## Mus musculus Wwp2 – NEDD4-like E3 ubiquitin-protein ligase WWP2

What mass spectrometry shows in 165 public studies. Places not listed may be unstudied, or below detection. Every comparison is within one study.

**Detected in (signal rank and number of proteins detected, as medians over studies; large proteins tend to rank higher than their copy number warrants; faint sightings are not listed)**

  reticulocytes — #690 of 2500 (1 study)
  intestinal crypts — #1600 of 4100 (1 study)
  pancreatic cancer cells — #2300 of 7100 (1 study)
  peritoneal mast cells — #2000 of 4700 (1 study)
  BV-2 cells — #2500 of 7100 (2 studies, 290 to 4700)
  NIH-3T3 cells — #2500 of 6800 (1 study)
  E0771 cells — #2400 of 6000 (1 study)
  cerebral cortex — #2700 of 7200 (3 studies, 2400 to 4800)
  glomeruli — #3200 of 9700 (1 study)
  thoracic aorta — #2900 of 7900 (1 study)
  MutuDC cells — #2700 of 6400 (1 study)
  peritoneal exudate cells — #2300 of 4700 (1 study)
  ML-1 cells — #2900 of 7000 (1 study)
  glomerulus — #3000 of 7400 (2 studies, 2600 to 3300)
  colon epithelial cells — #2800 of 5800 (4 studies, 2600 to 3300)
  kidney glomerulus — #3600 of 8800 (1 study)
  bone marrow-derived macrophages — #3000 of 6200 (5 studies, 2100 to 4300)
  bone marrow inflammatory monocytes — #3100 of 6700 (1 study)
  Th2 cells — #3200 of 7100 (1 study)
  activated B cells — #3400 of 7800 (2 studies, 2700 to 4100)
  distal colon — #3000 of 6000 (1 study)
  leukemia stem cells — #3100 of 6100 (2 studies, 2500 to 3600)
  blood myeloid cells — #3100 of 6000 (1 study)
  cerebellum — #3200 of 6000 (2 studies, 2200 to 4100)
  blood progenitor cells — #3700 of 8300 (1 study)
  CGR8 cells — #3200 of 6000 (1 study)
  proximal colon — #3200 of 5900 (1 study)
  ileum — #3300 of 6100 (1 study)
  testis — #3900 of 8500 (4 studies, 3400 to 5000)
  embryonic stem cells — #3000 of 5200 (16 studies, middle half 2600 to 3500)
  intestinal epithelial cells — #3700 of 7300 (1 study)
  colon — #3900 of 8200 (4 studies, 2300 to 4900)
  IMG microglial cells — #3800 of 7700 (2 studies, 3400 to 4200)
  RAW264.7 cells — #2900 of 4500 (2 studies, 1500 to 4300)
  colon epithelium (Mus musculus with Citrobacter rodentium) — #3500 of 6300 (1 study)
  pluripotent stem cells — #3700 of 7000 (1 study)
  bone marrow — #3900 of 7600 (2 studies, 3700 to 4100)
  somites — #4000 of 7800 (1 study)
  kidney tubules — #3500 of 6100 (2 studies, 3300 to 3700)
  large intestine — #3900 of 7300 (1 study)
  CD8+ T cells — #4000 of 7100 (7 studies, 2400 to 5300)
  spermatogonia — #4000 of 7300 (1 study)
  spleen — #4200 of 7800 (6 studies, 3200 to 5600)
  cortical neurons (Mus musculus with West Nile virus) — #3300 of 4800 (1 study)
  C2C12 cells — #4000 of 7200 (1 study)
  microglia — #3900 of 6700 (2 studies, 3400 to 4400)
  J774A.1 cells — #3700 of 5900 (1 study)
  brain — #4500 of 8900 (4 studies, 4500 to 4700)
  striatum — #4400 of 8300 (2 studies, 4000 to 4800)
  hypothalamus — #3800 of 6000 (1 study)
  thalamus — #4600 of 8800 (1 study)
  B cells — #4100 of 7000 (2 studies, 4000 to 4200)
  T cells — #4200 of 7400 (1 study)
  mini-oocytes — #3900 of 6000 (1 study)
  B16-F10 cells — #4300 of 7400 (1 study)
  prefrontal cortex — #3900 of 6200 (1 study)
  liver — #4200 of 7000 (10 studies, middle half 3800 to 4800)
  mIMCD3 cells — #3700 of 5400 (1 study)
  embryo head — #4400 of 7400 (1 study)
  mast cells — #4100 of 6600 (1 study)
  sciatic nerve — #4300 of 7000 (3 studies, 4300 to 4700)
  kidney — #4700 of 8200 (3 studies, 4000 to 5200)
  pancreas — #4600 of 7900 (1 study)
  BMA3.1A7 cells — #3800 of 5500 (1 study)
  cytotoxic T cells — #4100 of 6300 (2 studies, 4100 to 4200)
  embryonic fibroblasts — #4400 of 6900 (7 studies, 1400 to 5000)
  spermatocytes — #4400 of 7000 (1 study)
  retina — #4500 of 7300 (1 study)
  lung — #4800 of 8400 (3 studies, 4500 to 5600)
  cortical neurons — #4100 of 6000 (3 studies, 3100 to 5500)
  CD4+ T cells — #4600 of 7200 (4 studies, 3900 to 4600)
  spinal cord macrophages — #4900 of 8400 (1 study)
  MH22a cells — #4300 of 6300 (1 study)
  thymus — #4800 of 7900 (2 studies, 4600 to 5100)
  immortalized bone marrow-derived macrophages — #4300 of 6300 (1 study)
  paw skin — #4600 of 6900 (2 studies, 4100 to 5100)
  posterior presomitic mesoderm — #4800 of 7400 (1 study)
  dorsal root ganglion — #5500 of 8800 (2 studies, 5000 to 6000)
  stomach — #5200 of 7700 (2 studies, 4600 to 5700)
  hepatoma cells — #5400 of 8600 (1 study)
  pancreatic islets — #5400 of 8500 (2 studies)
  anterior presomitic mesoderm — #5100 of 7500 (1 study)
  gonadal white adipocytes — #5200 of 7600 (1 study)
  intestine — #5600 of 8000 (1 study)
  primary neurons — #6100 of 9200 (1 study)

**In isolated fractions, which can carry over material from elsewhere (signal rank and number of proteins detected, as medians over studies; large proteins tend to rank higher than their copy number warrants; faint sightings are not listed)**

  B16-F1R2 cells, extracellular vesicles — #97 of 1500 (1 study)
  B16-F1 cells, extracellular vesicles — #110 of 1500 (1 study)
  B16-F10 cells, extracellular vesicles — #200 of 1400 (2 studies, 170 to 240)
  dermal microvascular endothelial cells, extracellular vesicles — #770 of 3300 (1 study)
  E0771 LM2 cells, plasma membrane — #920 of 3300 (1 study)
  cerebral cortex, synaptosomes — #2000 of 8100 (1 study)
  hippocampus, synaptosomes — #2100 of 8100 (1 study)

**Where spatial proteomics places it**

  plasma membrane (UniProt gives nucleus) — E14TG2a cells

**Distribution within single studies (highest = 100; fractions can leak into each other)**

  dorsal spinal cord 100, paw skin 56, sciatic nerve 53, dorsal root ganglion 46
  fractions of 4T1 cells: small extracellular vesicles 100, large extracellular vesicles 11, motile vesicles 8, blebbisomes 6, down to 2800 g pellet 3

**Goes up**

  Dot1l knockout vs wild type — mouse CD8 T cells activated and expanded in culture for 8 days — 1.8-fold (n=4)
  CD3/CD28 stimulation for 48 h vs not stimulated, Foxk1 knockout — CD8+ T cells from wild-type mice — 1.6-fold (n=4)
  DSS colitis day 80 vs healthy — decellularized extracellular matrix of colon from mice — 1.6-fold (n=5)
  Clpp knockout plus Lonp1 knockdown vs control — immortalized mouse embryonic fibroblasts — quantified only in CLPP KO + LONP1 KD (n=3)
  Lonp1 siRNA knockdown vs non-targeting siRNA, both in Clpp knockout cells — immortalized mouse embryonic fibroblasts — quantified only in CLPP KO + LONP1 KD (n=3)
  48 h vs 0 h — mouse embryonic stem cell-derived gastruloids — 1.7-fold (n=3)
  IL-4 vs untreated — cultured primary mouse mast cells — 1.8-fold (n=4)
  IgE and IL-4 vs untreated — cultured primary mouse mast cells — 1.7-fold (n=4)
  IL-4 and IL-33 vs untreated — cultured primary mouse mast cells — 2.3-fold (n=4)
  IgE, IL-4 and IL-33 vs untreated — cultured primary mouse mast cells — 2.1-fold (n=4)
  osmotic stress (sucrose 450 mosm/L, 24 h) vs control medium, both mock transfected — mouse embryonic fibroblast (MEF) cells — 3.5-fold (n=5)
  osmotic stress (sucrose 450 mosm/L, 24 h) vs control medium, both Bpgm knockdown — mouse embryonic fibroblast (MEF) cells — 2-fold (n=5)
  4F mini-oocytes (day 21) vs in vivo fully grown oocytes — oocyte-like cells (mini-oocytes) induced in culture from mouse embryonic stem cells vs fully grown oocytes collected from ovaries of mice — 1.7-fold (n=3)
  Ube2h conditional knockout (Vav1-Cre) vs wild type — sorted blood reticulocytes of mice — 1.4-fold (n=3)
  Maea conditional knockout (Vav1-Cre) vs wild type — sorted blood reticulocytes of mice — 1.4-fold (n=2)
  young plasma sEV injection vs PBS injection — testis of 21-month-old male C57BL/6J mice — 1.5-fold (n=4)

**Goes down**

  anti-CD40 (40 h) vs naive — B cells purified from lymph nodes of adult C57BL/6 mice — 2.2-fold (n=3)
  anti-IgM (40 h) vs naive — B cells purified from lymph nodes of adult C57BL/6 mice — 2.1-fold (n=3)
  anti-IgM + anti-CD40 (40 h) vs naive — B cells purified from lymph nodes of adult C57BL/6 mice — 1.8-fold (n=3)
  anti-IgM + anti-CD40 + IL-4 (40 h) vs naive — B cells purified from lymph nodes of adult C57BL/6 mice — 1.8-fold (n=3)
  Compound 27 Elovl1 inhibitor (5 days) vs vehicle — cytoplasmic fraction of bone marrow cells from INR leukemic mice co-cultured with bone marrow endothelial cells — 1.6-fold (n=3)
  wild-type C. rodentium-attached cells (6 dpi) vs uninfected — EpCAM+ colonic epithelial cells sorted from distal colon of C57BL/6 mice — 2.1-fold (n=3)
  CRM12 C. rodentium-attached cells (6 dpi) vs uninfected — EpCAM+ colonic epithelial cells sorted from distal colon of C57BL/6 mice — 1.8-fold (n=3)
  CYLD-deficient vs wild-type, day 3 of reprogramming — mouse embryonic fibroblasts and early iPSC colonies during reprogramming with Yamanaka factors — 3.4-fold (n=3)
  CYLD-deficient vs wild-type, day 4 of reprogramming — mouse embryonic fibroblasts and early iPSC colonies during reprogramming with Yamanaka factors — 1.6-fold (n=3)
  day 3 vs day 0 of reprogramming, CYLD-deficient — mouse embryonic fibroblasts and early iPSC colonies during reprogramming with Yamanaka factors — 2.7-fold (n=3)
  serum/LIF steady state vs 2iL ground state — mouse E14Tg2a embryonic stem cells — 2.2-fold (n=3)
  epiblast-like stem cells (72 h) vs 2iL ground state — mouse E14Tg2a embryonic stem cells — 2.4-fold (n=3)
  2iL to serum/LIF for 1 day vs 2iL — mouse E14Tg2a embryonic stem cells — 1.9-fold (n=3)
  2iL to serum/LIF for 3 days vs 2iL — mouse E14Tg2a embryonic stem cells — 2.6-fold (n=3)
  2iL to serum/LIF for 7 days vs 2iL — mouse E14Tg2a embryonic stem cells — 1.9-fold (n=3)
  wild-type Citrobacter rodentium infection vs uninfected — intestinal epithelial cells isolated from the colon of mice — 1.3-fold (n=2)
  early diplotene vs late pachytene spermatocytes — sorted male germ cells from mouse testis — quantified only in Late pachytene (n=3)
  Mov10l1 conditional knockout vs littermate control — testes of adult mice — 8.6-fold (n=5)

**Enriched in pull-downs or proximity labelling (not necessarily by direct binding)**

  NET RNA probe pull-down vs FLUC RNA probe pull-down — lysates of differentiated mouse CAD cells — 4.1-fold (n=4)
  LysoTag lysosome IP vs mock IP — anti-HA pull-downs from homozygous VPS35 D620N knock-in mouse embryonic fibroblasts — 5.1-fold (n=6)
  BRD2 (anti-mAID) pull-down vs IgG control — anti-mAID pull-downs from nuclear extracts of mouse embryonic stem cells with endogenous BRD2-mAID-V5 — quantified only in BRD2 pull-down (n=3)
  KLF5 antibody pull-down vs IgG control — anti-KLF5 and control IgG immunoprecipitations from mouse E14 embryonic stem cells — quantified only in ESC KLF5 (n=3)
  NET RNA probe pull-down vs FLUC RNA probe pull-down — lysates of differentiated mouse Neuro-2a cells — 2.4-fold (n=4)
  TMEM192-3xHA anti-HA LysoIP vs untagged background, cells expressing human APOE4 — anti-HA lysosome immunoprecipitates from mouse Neuro-2a neuroblastoma cells — 6.2-fold (n=3)
  3XFLAG-YAP pull-down vs 3XFLAG-Ruby pull-down — anti-FLAG pull-downs from conditionally immortalized mouse podocytes (hsMPs) expressing 3XFLAG-tagged protein — quantified only in YAP bait (n=5)
  KLF5 antibody pull-down vs IgG control — anti-KLF5 and control IgG immunoprecipitations from mouse trophoblast stem cells — quantified only in TSC KLF5 (n=3)

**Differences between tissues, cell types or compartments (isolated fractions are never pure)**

  MoVes vs small EVs — extracellular vesicles from mouse 4T1 breast cancer cells — 10-fold lower (n=3)
  MoVes vs large EVs — extracellular vesicles from mouse 4T1 breast cancer cells — 1.5-fold lower (n=3)
  cTECs vs mTECs — Mus musculus — 1.3-fold higher (n=3)
  dorsal spinal cord vs dorsal root ganglia — Mus musculus — 2.2-fold higher (n=6)
  kidney vs brain — Mus musculus — 1.5-fold lower (n=2)
  liver vs brain — Mus musculus — 1.6-fold lower (n=2)
  exosomes vs parental cell lysate — Mus musculus T-cell blasts — 12-fold higher (n=3)
  exosomes vs parental cell lysate — Mus musculus T-cell blasts — 3.6-fold higher (n=3)

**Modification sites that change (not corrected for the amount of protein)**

  S211 phosphorylation (Q9DBH0): BCNU and auranofin (2 h) vs untreated, both stimulated with insulin — 3T3-L1 adipocytes differentiated in culture from fibroblasts — 2.3-fold lower (n=4)
  S211 phosphorylation (Q9DBH0): ruxolitinib and EPO vs EPO alone, wild-type JAK2 — mouse Ba/F3 pro-B cells expressing JAK2 — 1.6-fold higher (n=4)
  S211 phosphorylation (Q9DBH0): 4OHT induction of cRAF-ErT2 (2 h) vs non-induced, both with DMSO — Erk1-knockout, Erk2-null mouse embryonic stem cells expressing analogue-sensitive Erk2 Q103A and inducible cRAF-ErT2 — 2-fold lower (n=3)
  S211 phosphorylation (Q9DBH0): high KCl (56 mM, 5 min) vs low KCl (5.6 mM, 5 min) — cultured hippocampal neurons from mouse embryos (DIV21) — 1.4-fold lower (n=4)
  Y348 phosphotyrosine (Q9DBH0): Fgfr2 lacking exon 18 vs full-length Fgfr2 — mouse NMuMG mammary epithelial cells stably expressing the indicated construct — 1.5-fold lower (n=3)
  Y365 phosphotyrosine (Q9DBH0): Fgfr2 lacking exon 18 vs full-length Fgfr2 — mouse NMuMG mammary epithelial cells stably expressing the indicated construct — 1.6-fold lower (n=3)
  Y41 phosphotyrosine (Q9DBH0): Fgfr2 lacking exon 18 vs full-length Fgfr2 — mouse NMuMG mammary epithelial cells stably expressing the indicated construct — 3.1-fold lower (n=3)